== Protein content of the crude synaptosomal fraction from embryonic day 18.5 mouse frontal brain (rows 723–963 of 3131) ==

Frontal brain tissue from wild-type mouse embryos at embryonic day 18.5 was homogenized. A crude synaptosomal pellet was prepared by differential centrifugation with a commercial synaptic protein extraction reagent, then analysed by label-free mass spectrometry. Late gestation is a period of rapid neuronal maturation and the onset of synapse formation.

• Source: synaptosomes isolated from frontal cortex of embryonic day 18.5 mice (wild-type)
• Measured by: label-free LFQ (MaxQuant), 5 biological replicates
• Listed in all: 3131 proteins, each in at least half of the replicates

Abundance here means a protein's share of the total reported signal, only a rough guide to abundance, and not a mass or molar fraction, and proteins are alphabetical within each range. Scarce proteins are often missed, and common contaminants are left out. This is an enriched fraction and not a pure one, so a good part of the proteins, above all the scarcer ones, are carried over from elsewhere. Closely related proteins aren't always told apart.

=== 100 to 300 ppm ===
{"gene": "Aars1", "name": "Alanine--tRNA ligase, cytoplasmic", "annotated in": "cytoplasm and nucleus"}
{"gene": "Abat", "name": "4-aminobutyrate aminotransferase, mitochondrial", "annotated in": "mitochondrion"}
{"gene": "Abce1", "name": "ATP-binding cassette sub-family E member 1", "annotated in": "cytoplasm and mitochondrion"}
{"gene": "Ahsa1", "name": "Activator of 90 kDa heat shock protein ATPase homolog 1", "annotated in": "cytoplasm and cytosol"}
{"gene": "Aimp1", "name": "Aminoacyl tRNA synthase complex-interacting multifunctional protein 1", "annotated in": "nucleus and cytoplasm"}
{"gene": "Ak3", "name": "GTP:AMP phosphotransferase AK3, mitochondrial", "annotated in": "mitochondrion"}
{"gene": "Akap12", "name": "A-kinase anchor protein 12", "annotated in": "cytoplasm and cytoskeleton"}
{"gene": "Akr1a1", "name": "Aldo-keto reductase family 1 member A1", "annotated in": "cytoplasm and cytosol"}
{"gene": "Akr1b1", "name": "Aldo-keto reductase family 1 member B1", "annotated in": "cytoplasm"}
{"gene": "Aldh18a1", "name": "Delta-1-pyrroline-5-carboxylate synthase", "annotated in": "mitochondrion"}
{"gene": "Aldh1b1", "name": "Aldehyde dehydrogenase X, mitochondrial", "annotated in": "mitochondrion"}
{"gene": "Alyref", "name": "THO complex subunit 4", "annotated in": "nucleus and cytoplasm"}
{"gene": "Ank2", "name": "Ankyrin-2", "annotated in": "cytoplasm and cytoskeleton"}
{"gene": "Ap1m1", "name": "AP-1 complex subunit mu-1", "annotated in": "Golgi and cytoplasmic vesicle"}
{"gene": "Ap2a1", "name": "AP-2 complex subunit alpha-1", "annotated in": "cell membrane and membrane"}
{"gene": "Apoo", "name": "MICOS complex subunit Mic26", "annotated in": "mitochondrion and endoplasmic reticulum"}
{"gene": "Arl3", "name": "ADP-ribosylation factor-like protein 3", "annotated in": "Golgi and cytoplasm"}
{"gene": "Arl6ip5", "name": "PRA1 family protein 3", "annotated in": "endoplasmic reticulum and cell membrane"}
{"gene": "Arpc3", "name": "Actin-related protein 2/3 complex subunit 3", "annotated in": "cytoplasm and cytoskeleton"}
{"gene": "Arpp19", "name": "cAMP-regulated phosphoprotein 19", "annotated in": "cytoplasm"}
{"gene": "Atad3a", "name": "ATPase family AAA domain-containing protein 3A", "annotated in": "mitochondrion"}
{"gene": "Atic", "name": "Bifunctional purine biosynthesis protein ATIC", "annotated in": "cytoplasm and cytosol"}
{"gene": "Atp1a2", "name": "Sodium/potassium-transporting ATPase subunit alpha-2", "annotated in": "membrane and cell membrane"}
{"gene": "Atp6v1d", "name": "V-type proton ATPase subunit D", "annotated in": "membrane and cytoplasmic vesicle"}
{"gene": "Bag6", "name": "Large proline-rich protein BAG6", "annotated in": "cytoplasm and cytosol"}
{"gene": "Bax", "name": "Apoptosis regulator BAX", "annotated in": "mitochondrion and cytoplasm"}
{"gene": "Bin1", "name": "Myc box-dependent-interacting protein 1", "annotated in": "nucleus and cytoplasm"}
{"gene": "Bzw2", "name": "eIF5-mimic protein 1", "annotated in": "cytoplasm"}
{"gene": "Cacybp", "name": "Calcyclin-binding protein", "annotated in": "nucleus and cytoplasm"}
{"gene": "Cadm2", "name": "Cell adhesion molecule 2", "annotated in": "cell membrane and synapse"}
{"gene": "Calu", "name": "Calumenin", "annotated in": "endoplasmic reticulum and Golgi"}
{"gene": "Camkv", "name": "CaM kinase-like vesicle-associated protein", "annotated in": "cell membrane and cytoplasmic vesicle membrane"}
{"gene": "Capza1", "name": "F-actin-capping protein subunit alpha-1", "annotated in": "cytoplasm and cytoskeleton"}
{"gene": "Cask", "name": "Peripheral plasma membrane protein CASK", "annotated in": "nucleus and cytoplasm"}
{"gene": "Cbx3", "name": "Chromobox protein homolog 3", "annotated in": "nucleus"}
{"gene": "Ccdc6", "name": "Coiled-coil domain-containing protein 6", "annotated in": "cytoplasm and cytoskeleton"}
{"gene": "Cdc42bpb", "name": "Serine/threonine-protein kinase MRCK beta", "annotated in": "cytoplasm and cell membrane"}
{"gene": "Cds2", "name": "Phosphatidate cytidylyltransferase 2", "annotated in": "endoplasmic reticulum"}
{"gene": "Cep170", "name": "Centrosomal protein of 170 kDa", "annotated in": "cytoplasm and cytoskeleton"}
{"gene": "Cfdp1", "name": "Craniofacial development protein 1", "annotated in": "chromosome and centromere"}
{"gene": "Cirbp", "name": "Cold-inducible RNA-binding protein", "annotated in": "nucleus and nucleoplasm"}
{"gene": "Clip2", "name": "CAP-Gly domain-containing linker protein 2", "annotated in": "cytoplasm and cytoskeleton"}
{"gene": "Cmpk1", "name": "UMP-CMP kinase", "annotated in": "nucleus and cytoplasm"}
{"gene": "Cnrip1", "name": "CB1 cannabinoid receptor-interacting protein 1", "annotated in": ""}
{"gene": "Cntfr", "name": "Ciliary neurotrophic factor receptor subunit alpha", "annotated in": "cell membrane"}
{"gene": "Copa", "name": "Coatomer subunit alpha", "annotated in": "cytoplasm and Golgi"}
{"gene": "Copb1", "name": "Coatomer subunit beta", "annotated in": "cytoplasm and Golgi"}
{"gene": "Cox5a", "name": "Cytochrome c oxidase subunit 5A, mitochondrial", "annotated in": "mitochondrion"}
{"gene": "Cox5b", "name": "Cytochrome c oxidase subunit 5B, mitochondrial", "annotated in": "mitochondrion"}
{"gene": "Crmp1", "name": "Dihydropyrimidinase-related protein 1", "annotated in": ""}
{"gene": "Csde1", "name": "Cold shock domain-containing protein E1", "annotated in": "cytoplasm and stress granule"}
{"gene": "Cspg5", "name": "Chondroitin sulfate proteoglycan 5", "annotated in": "cell membrane and synaptic cell membrane"}
{"gene": "Csrp1", "name": "Cysteine and glycine-rich protein 1", "annotated in": "nucleus"}
{"gene": "Ctbp1", "name": "C-terminal-binding protein 1", "annotated in": "cytoplasm and nucleus"}
{"gene": "Ctnna1", "name": "Catenin alpha-1", "annotated in": "cytoplasm and cytoskeleton"}
{"gene": "Ctsb", "name": "Cathepsin B", "annotated in": "lysosome and melanosome"}
{"gene": "Cttn", "name": "Src substrate cortactin", "annotated in": "cytoplasm and cytoskeleton"}
{"gene": "Cyb5a", "name": "Cytochrome b5", "annotated in": "endoplasmic reticulum and microsome membrane"}
{"gene": "Cyp51a1", "name": "Lanosterol 14-alpha demethylase", "annotated in": "endoplasmic reticulum and microsome membrane"}
{"gene": "Cyria", "name": "CYFIP-related Rac1 interactor A", "annotated in": "membrane"}
{"gene": "Cyrib", "name": "CYFIP-related Rac1 interactor B", "annotated in": "membrane and mitochondrion"}
{"gene": "Dazap1", "name": "DAZ-associated protein 1", "annotated in": "cytoplasm and nucleus"}
{"gene": "Dcakd", "name": "Dephospho-CoA kinase domain-containing protein", "annotated in": ""}
{"gene": "Dctn1", "name": "Dynactin subunit 1", "annotated in": "cytoplasm and cytoskeleton"}
{"gene": "Ddt", "name": "D-dopachrome decarboxylase", "annotated in": "cytoplasm"}
{"gene": "Dnaja2", "name": "DnaJ homolog subfamily A member 2", "annotated in": "membrane"}
{"gene": "Dnajb11", "name": "DnaJ homolog subfamily B member 11", "annotated in": "endoplasmic reticulum"}
{"gene": "Dnm1l", "name": "Dynamin-1-like protein", "annotated in": "cytoplasm and cytosol"}
{"gene": "Dnpep", "name": "Aspartyl aminopeptidase", "annotated in": "cytoplasm"}
{"gene": "Dock7", "name": "Dedicator of cytokinesis protein 7", "annotated in": "cell projection and axon"}
{"gene": "Dync1i2", "name": "Cytoplasmic dynein 1 intermediate chain 2", "annotated in": "cytoplasm and cytoskeleton"}
{"gene": "Dync1li2", "name": "Cytoplasmic dynein 1 light intermediate chain 2", "annotated in": "cytoplasm and cytoskeleton"}
{"gene": "Dynlrb1", "name": "Dynein light chain roadblock-type 1", "annotated in": "cytoplasm and cytoskeleton"}
{"gene": "Edc4", "name": "Enhancer of mRNA-decapping protein 4", "annotated in": "cytoplasm and p-body"}
{"gene": "Ehd1", "name": "EH domain-containing protein 1", "annotated in": "recycling endosome membrane and early endosome membrane"}
{"gene": "Eif2s2", "name": "Eukaryotic translation initiation factor 2 subunit 2", "annotated in": "cytoplasm and cytosol"}
{"gene": "Eif2s3x", "name": "Eukaryotic translation initiation factor 2 subunit 3, X-linked", "annotated in": "cytoplasm and cytosol"}
{"gene": "Eif3a", "name": "Eukaryotic translation initiation factor 3 subunit A", "annotated in": "cytoplasm and cytoskeleton"}
{"gene": "Eif3c", "name": "Eukaryotic translation initiation factor 3 subunit C", "annotated in": "cytoplasm"}
{"gene": "Eif3e", "name": "Eukaryotic translation initiation factor 3 subunit E", "annotated in": "cytoplasm and nucleus"}
{"gene": "Eif3g", "name": "Eukaryotic translation initiation factor 3 subunit G", "annotated in": "cytoplasm and nucleus"}
{"gene": "Eif3i", "name": "Eukaryotic translation initiation factor 3 subunit I", "annotated in": "cytoplasm"}
{"gene": "Eif4a3", "name": "Eukaryotic initiation factor 4A-III", "annotated in": "nucleus and cytoplasm"}
{"gene": "Eif5", "name": "Eukaryotic translation initiation factor 5", "annotated in": "cytoplasm"}
{"gene": "Elavl1", "name": "ELAV-like protein 1", "annotated in": "cytoplasm and nucleus"}
{"gene": "Elob", "name": "Elongin-B", "annotated in": "nucleus"}
{"gene": "Epb41", "name": "Protein 4.1", "annotated in": "nucleus and cytoplasm"}
{"gene": "Ergic1", "name": "Endoplasmic reticulum-Golgi intermediate compartment protein 1", "annotated in": "endoplasmic reticulum and Golgi"}
{"gene": "Etf1", "name": "Eukaryotic peptide chain release factor subunit 1", "annotated in": "cytoplasm"}
{"gene": "Exog", "name": "Nuclease EXOG, mitochondrial", "annotated in": "mitochondrion"}
{"gene": "Ezr", "name": "Ezrin", "annotated in": "apical cell membrane and cell projection"}
{"gene": "Fam171a2", "name": "Protein FAM171A2", "annotated in": "membrane"}
{"gene": "Fam98b", "name": "Protein FAM98B", "annotated in": "nucleus and cytoplasm"}
{"gene": "Flot1", "name": "Flotillin-1", "annotated in": "cell membrane and endosome"}
{"gene": "Flot2", "name": "Flotillin-2", "annotated in": "cell membrane and membrane"}
{"gene": "Fxr1", "name": "RNA-binding protein FXR1", "annotated in": "cytoplasm and cytoplasmic ribonucleoprotein granule"}
{"gene": "Fxr2", "name": "RNA-binding protein FXR2", "annotated in": "cytoplasm and cytoplasmic ribonucleoprotein granule"}
{"gene": "Fxyd6", "name": "FXYD domain-containing ion transport regulator 6", "annotated in": "cell membrane"}
{"gene": "Fyn", "name": "Tyrosine-protein kinase Fyn", "annotated in": "cytoplasm and nucleus"}
{"gene": "Gars1", "name": "Glycine--tRNA ligase", "annotated in": "cytoplasm and mitochondrion"}
{"gene": "Gcn1", "name": "Stalled ribosome sensor GCN1", "annotated in": "cytoplasm"}
{"gene": "Gdap1", "name": "Ganglioside-induced differentiation-associated protein 1", "annotated in": "mitochondrion and cytoplasm"}
{"gene": "Gdap1l1", "name": "Ganglioside-induced differentiation-associated protein 1-like 1", "annotated in": ""}
{"gene": "Git1", "name": "ARF GTPase-activating protein GIT1", "annotated in": "cytoplasm and presynapse"}
{"gene": "Glul", "name": "Glutamine synthetase", "annotated in": "cytoplasm and cytosol"}
{"gene": "Gna13", "name": "Guanine nucleotide-binding protein subunit alpha-13", "annotated in": "membrane and melanosome"}
{"gene": "Got1", "name": "Aspartate aminotransferase, cytoplasmic", "annotated in": "cytoplasm"}
{"gene": "Gpc4", "name": "Glypican-4", "annotated in": "cell membrane and secreted"}
{"gene": "Gspt1", "name": "Eukaryotic peptide chain release factor GTP-binding subunit ERF3A", "annotated in": ""}
{"gene": "Hgs", "name": "Hepatocyte growth factor-regulated tyrosine kinase substrate", "annotated in": "cytoplasm and early endosome membrane"}
{"gene": "Hist1h2af/H2aj/H2ac15/…", "name": "Histone H2A type 1-F", "annotated in": "nucleus and chromosome"}
{"gene": "Hnrnpll", "name": "Heterogeneous nuclear ribonucleoprotein L-like", "annotated in": ""}
{"gene": "Igf2bp1", "name": "Insulin-like growth factor 2 mRNA-binding protein 1", "annotated in": "nucleus and cytoplasm"}
{"gene": "Iglon5", "name": "IgLON family member 5", "annotated in": "secreted"}
{"gene": "Impa1", "name": "Inositol monophosphatase 1", "annotated in": "cytoplasm"}
{"gene": "Ipo9", "name": "Importin-9", "annotated in": "cytoplasm and nucleus"}
{"gene": "Islr2", "name": "Immunoglobulin superfamily containing leucine-rich repeat protein 2", "annotated in": "cell membrane"}
{"gene": "Itgb1", "name": "Integrin beta-1", "annotated in": "cell membrane and cell projection"}
{"gene": "Ivd", "name": "Isovaleryl-CoA dehydrogenase, mitochondrial", "annotated in": "mitochondrion"}
{"gene": "Kars1", "name": "Lysine--tRNA ligase", "annotated in": "cytoplasm and cytosol"}
{"gene": "Kiaa1549", "name": "UPF0606 protein KIAA1549", "annotated in": "membrane and cell projection"}
{"gene": "Klc1", "name": "Kinesin light chain 1", "annotated in": "cell projection and growth cone"}
{"gene": "Lamtor1", "name": "Ragulator complex protein LAMTOR1", "annotated in": "lysosome and late endosome membrane"}
{"gene": "Letm1", "name": "Mitochondrial proton/calcium exchanger protein", "annotated in": "mitochondrion"}
{"gene": "Lsm2", "name": "U6 snRNA-associated Sm-like protein LSm2", "annotated in": "nucleus"}
{"gene": "Lss", "name": "Lanosterol synthase", "annotated in": "endoplasmic reticulum"}
{"gene": "Lxn", "name": "Latexin", "annotated in": "cytoplasm"}
{"gene": "Map2k4", "name": "Dual specificity mitogen-activated protein kinase kinase 4", "annotated in": "cytoplasm and nucleus"}
{"gene": "Mff", "name": "Mitochondrial fission factor", "annotated in": "mitochondrion and peroxisome"}
{"gene": "Mtcl3", "name": "Microtubule cross-linking factor 3", "annotated in": "membrane"}
{"gene": "Napa", "name": "Alpha-soluble NSF attachment protein", "annotated in": "cell membrane"}
{"gene": "Napb", "name": "Beta-soluble NSF attachment protein", "annotated in": "membrane"}
{"gene": "Naxd", "name": "ATP-dependent (S)-NAD(P)H-hydrate dehydratase", "annotated in": "mitochondrion"}
{"gene": "Nbea", "name": "Neurobeachin", "annotated in": "membrane and endomembrane system"}
{"gene": "Ndrg1", "name": "Protein NDRG1", "annotated in": "cytoplasm and cytosol"}
{"gene": "Ndufa12", "name": "NADH dehydrogenase [ubiquinone] 1 alpha subcomplex subunit 12", "annotated in": "mitochondrion"}
{"gene": "Ndufb3", "name": "NADH dehydrogenase [ubiquinone] 1 beta subcomplex subunit 3", "annotated in": "mitochondrion"}
{"gene": "Ndufb7", "name": "NADH dehydrogenase [ubiquinone] 1 beta subcomplex subunit 7", "annotated in": "mitochondrion"}
{"gene": "Ndufb9", "name": "NADH dehydrogenase [ubiquinone] 1 beta subcomplex subunit 9", "annotated in": "mitochondrion"}
{"gene": "Ndufs8", "name": "NADH dehydrogenase [ubiquinone] iron-sulfur protein 8, mitochondrial", "annotated in": "mitochondrion"}
{"gene": "Nherf1", "name": "Na(+)/H(+) exchange regulatory cofactor NHE-RF1", "annotated in": "cytoplasm and apical cell membrane"}
{"gene": "Nlgn3", "name": "Neuroligin-3", "annotated in": "cell membrane and synapse"}
{"gene": "Nmt1", "name": "Glycylpeptide N-tetradecanoyltransferase 1", "annotated in": "cytoplasm and cytosol"}
{"gene": "Nsdhl", "name": "Sterol-4-alpha-carboxylate 3-dehydrogenase, decarboxylating", "annotated in": "endoplasmic reticulum and lipid droplet"}
{"gene": "Nt5dc3", "name": "5'-nucleotidase domain-containing protein 3", "annotated in": ""}
{"gene": "Ogdhl", "name": "2-oxoglutarate dehydrogenase-like, mitochondrial", "annotated in": ""}
{"gene": "Ola1", "name": "Obg-like ATPase 1", "annotated in": "cytoplasm and nucleus"}
{"gene": "Opcml", "name": "Opioid binding protein/cell adhesion molecule-like", "annotated in": ""}
{"gene": "Panx1", "name": "Pannexin-1", "annotated in": "cell membrane and endoplasmic reticulum"}
{"gene": "Pc", "name": "Pyruvate carboxylase, mitochondrial", "annotated in": "mitochondrion"}
{"gene": "Pcbp4", "name": "Poly(rC)-binding protein 4", "annotated in": "cytoplasm"}
{"gene": "Pccb", "name": "Propionyl-CoA carboxylase beta chain, mitochondrial", "annotated in": "mitochondrion"}
{"gene": "Pdap1", "name": "28 kDa heat- and acid-stable phosphoprotein", "annotated in": ""}
{"gene": "Pfdn2", "name": "Prefoldin subunit 2", "annotated in": "nucleus and cytoplasm"}
{"gene": "Pfkl", "name": "ATP-dependent 6-phosphofructokinase, liver type", "annotated in": "cytoplasm"}
{"gene": "Pgls", "name": "6-phosphogluconolactonase", "annotated in": "cytoplasm"}
{"gene": "Pin1", "name": "Peptidyl-prolyl cis-trans isomerase NIMA-interacting 1", "annotated in": "nucleus and cytoplasm"}
{"gene": "Plxna4", "name": "Plexin-A4", "annotated in": "cell membrane"}
{"gene": "Por", "name": "NADPH--cytochrome P450 reductase", "annotated in": "endoplasmic reticulum"}
{"gene": "Ppid", "name": "Peptidyl-prolyl cis-trans isomerase D", "annotated in": "cytoplasm and nucleus"}
{"gene": "Ppm1g", "name": "Protein phosphatase 1G", "annotated in": "nucleus and membrane"}
{"gene": "Ppp1ca", "name": "Serine/threonine-protein phosphatase PP1-alpha catalytic subunit", "annotated in": "cytoplasm and nucleus"}
{"gene": "Ppp2r2a", "name": "Serine/threonine-protein phosphatase 2A 55 kDa regulatory subunit B alpha isoform", "annotated in": ""}
{"gene": "Ppp2r5e", "name": "Serine/threonine-protein phosphatase 2A 56 kDa regulatory subunit epsilon isoform", "annotated in": "cytoplasm"}
{"gene": "Ppp3cb", "name": "Serine/threonine-protein phosphatase 2B catalytic subunit beta isoform", "annotated in": "cytoplasm"}
{"gene": "Prkacb", "name": "cAMP-dependent protein kinase catalytic subunit beta", "annotated in": "cytoplasm and cell membrane"}
{"gene": "Prmt1", "name": "Protein arginine N-methyltransferase 1", "annotated in": "nucleus and nucleoplasm"}
{"gene": "Prnp", "name": "Major prion protein", "annotated in": "cell membrane and Golgi"}
{"gene": "Prrc2c", "name": "Protein PRRC2C", "annotated in": "cytoplasm and stress granule"}
{"gene": "Psat1", "name": "Phosphoserine aminotransferase", "annotated in": ""}
{"gene": "Psma3", "name": "Proteasome subunit alpha type-3", "annotated in": "cytoplasm and nucleus"}
{"gene": "Psmb4", "name": "Proteasome subunit beta type-4", "annotated in": "cytoplasm and nucleus"}
{"gene": "Psmc2", "name": "26S proteasome regulatory subunit 7", "annotated in": "cytoplasm"}
{"gene": "Psmc6", "name": "26S proteasome regulatory subunit 10B", "annotated in": "cytoplasm and nucleus"}
{"gene": "Psmd14", "name": "26S proteasome non-ATPase regulatory subunit 14", "annotated in": ""}
{"gene": "Psmd3", "name": "26S proteasome non-ATPase regulatory subunit 3", "annotated in": ""}
{"gene": "Psmd6", "name": "26S proteasome non-ATPase regulatory subunit 6", "annotated in": ""}
{"gene": "Ptn", "name": "Pleiotrophin", "annotated in": "secreted"}
{"gene": "Ptprs", "name": "Receptor-type tyrosine-protein phosphatase S", "annotated in": "cell membrane and cell projection"}
{"gene": "Ptrh2", "name": "Peptidyl-tRNA hydrolase 2, mitochondrial", "annotated in": "mitochondrion"}
{"gene": "Pycr2", "name": "Pyrroline-5-carboxylate reductase 2", "annotated in": "cytoplasm and mitochondrion"}
{"gene": "Rab3c", "name": "Ras-related protein Rab-3C", "annotated in": "cell membrane"}
{"gene": "Rab5a", "name": "Ras-related protein Rab-5A", "annotated in": "cell membrane and early endosome membrane"}
{"gene": "Rab6b", "name": "Ras-related protein Rab-6B", "annotated in": "Golgi and endoplasmic reticulum"}
{"gene": "Rap1b", "name": "Ras-related protein Rap-1b", "annotated in": "cell membrane and cytoplasm"}
{"gene": "Rbm14", "name": "RNA-binding protein 14", "annotated in": "nucleus and nucleolus"}
{"gene": "Rcc2", "name": "Protein RCC2", "annotated in": "nucleus and nucleolus"}
{"gene": "Rcn2", "name": "Reticulocalbin-2", "annotated in": "endoplasmic reticulum"}
{"gene": "Rdx", "name": "Radixin", "annotated in": "cell membrane and cytoplasm"}
{"gene": "Rer1", "name": "Protein RER1", "annotated in": "Golgi"}
{"gene": "Rhot1", "name": "Mitochondrial Rho GTPase 1", "annotated in": "mitochondrion"}
{"gene": "Rnmt", "name": "mRNA cap guanine-N(7) methyltransferase", "annotated in": "nucleus"}
{"gene": "Romo1", "name": "Reactive oxygen species modulator 1", "annotated in": "mitochondrion"}
{"gene": "Ruvbl1", "name": "RuvB-like 1", "annotated in": "nucleus and nucleoplasm"}
{"gene": "Scamp5", "name": "Secretory carrier-associated membrane protein 5", "annotated in": "cell membrane and Golgi"}
{"gene": "Scrn1", "name": "Secernin-1", "annotated in": "cytoplasm"}
{"gene": "Sdhc", "name": "Succinate dehydrogenase cytochrome b560 subunit, mitochondrial", "annotated in": "mitochondrion"}
{"gene": "Sec22b", "name": "Vesicle-trafficking protein SEC22b", "annotated in": "endoplasmic reticulum and Golgi"}
{"gene": "Sec23a", "name": "Protein transport protein Sec23A", "annotated in": "cytoplasmic vesicle and copii-coated vesicle membrane"}
{"gene": "Sgta", "name": "Small glutamine-rich tetratricopeptide repeat-containing protein alpha", "annotated in": "cytoplasm and nucleus"}
{"gene": "Sh3bgrl", "name": "Adapter Sh3bgrl", "annotated in": "cytoplasm and cytosol"}
{"gene": "Shtn1", "name": "Shootin-1", "annotated in": "perikaryon and cell projection"}
{"gene": "Slc1a4", "name": "Neutral amino acid transporter A", "annotated in": "membrane and melanosome"}
{"gene": "Slc25a20", "name": "Mitochondrial carnitine/acylcarnitine carrier protein", "annotated in": "mitochondrion"}
{"gene": "Smpd3", "name": "Sphingomyelin phosphodiesterase 3", "annotated in": "Golgi and cell membrane"}
{"gene": "Snap47", "name": "Synaptosomal-associated protein 47", "annotated in": "endomembrane system and cytoplasm"}
{"gene": "Snrpd1", "name": "Small nuclear ribonucleoprotein Sm D1", "annotated in": "cytoplasm and cytosol"}
{"gene": "Snrpe", "name": "Small nuclear ribonucleoprotein E", "annotated in": "cytoplasm and cytosol"}
{"gene": "Snx27", "name": "Sorting nexin-27", "annotated in": "early endosome membrane and cytoplasm"}
{"gene": "Ssb", "name": "Lupus La protein homolog", "annotated in": "nucleus"}
{"gene": "Stau1", "name": "Double-stranded RNA-binding protein Staufen homolog 1", "annotated in": "cytoplasm and rough endoplasmic reticulum"}
{"gene": "Stoml2", "name": "Stomatin-like protein 2, mitochondrial", "annotated in": "cell membrane and mitochondrion"}
{"gene": "Strap", "name": "Serine-threonine kinase receptor-associated protein", "annotated in": "cytoplasm and nucleus"}
{"gene": "Strn4", "name": "Striatin-4", "annotated in": "cytoplasm and membrane"}
{"gene": "Syn2", "name": "Synapsin-2", "annotated in": "synapse"}
{"gene": "Syngr3", "name": "Synaptogyrin-3", "annotated in": "cytoplasmic vesicle and secretory vesicle"}
{"gene": "Tcea1", "name": "Transcription elongation factor A protein 1", "annotated in": "nucleus"}
{"gene": "Tm9sf3", "name": "Transmembrane 9 superfamily member 3", "annotated in": "membrane"}
{"gene": "Tmed10", "name": "Transmembrane emp24 domain-containing protein 10", "annotated in": "endoplasmic reticulum and Golgi"}
{"gene": "Tmeff1", "name": "Tomoregulin-1", "annotated in": "cell membrane"}
{"gene": "Tmem11", "name": "Transmembrane protein 11, mitochondrial", "annotated in": "mitochondrion"}
{"gene": "Tmem132b", "name": "Transmembrane protein 132B", "annotated in": ""}
{"gene": "Tmem35a", "name": "Novel acetylcholine receptor chaperone", "annotated in": "peroxisome and cytoplasmic vesicle"}
{"gene": "Tmod2", "name": "Tropomodulin-2", "annotated in": "cytoplasm and cytoskeleton"}
{"gene": "Tpm3", "name": "Tropomyosin 3, gamma", "annotated in": ""}
{"gene": "Tpp2", "name": "Tripeptidyl-peptidase 2", "annotated in": "cytoplasm and nucleus"}
{"gene": "Trp53i11", "name": "Tumor protein p53-inducible protein 11", "annotated in": "membrane"}
{"gene": "Tsn", "name": "Translin", "annotated in": "cytoplasm and nucleus"}
{"gene": "Txndc5", "name": "Thioredoxin domain-containing protein 5", "annotated in": "endoplasmic reticulum"}
{"gene": "U2af1/U2af1l4", "name": "Splicing factor U2AF 35 kDa subunit", "annotated in": "nucleus"}
{"gene": "Ube2i", "name": "SUMO-conjugating enzyme UBC9", "annotated in": "nucleus and cytoplasm"}
{"gene": "Ube2k", "name": "Ubiquitin-conjugating enzyme E2 K", "annotated in": "cytoplasm"}
{"gene": "Usp10", "name": "Ubiquitin carboxyl-terminal hydrolase 10", "annotated in": "cytoplasm and nucleus"}
{"gene": "Usp14", "name": "Ubiquitin carboxyl-terminal hydrolase 14", "annotated in": "cytoplasm and cell membrane"}
{"gene": "Vdac2", "name": "Non-selective voltage-gated ion channel VDAC2", "annotated in": "mitochondrion and membrane"}
{"gene": "Vps18", "name": "Vacuolar protein sorting-associated protein 18 homolog", "annotated in": "late endosome membrane and lysosome"}
{"gene": "Wars1", "name": "Tryptophan--tRNA ligase, cytoplasmic", "annotated in": "cytoplasm"}
{"gene": "Wdr47", "name": "WD repeat-containing protein 47", "annotated in": "cytoplasm and cytoskeleton"}
{"gene": "Wdr77", "name": "Methylosome protein WDR77", "annotated in": "nucleus and cytoplasm"}
{"gene": "Ykt6", "name": "Synaptobrevin homolog YKT6", "annotated in": "cytoplasm and cytosol"}
{"gene": "Zbtb18", "name": "Zinc finger and BTB domain-containing protein 18", "annotated in": "nucleus"}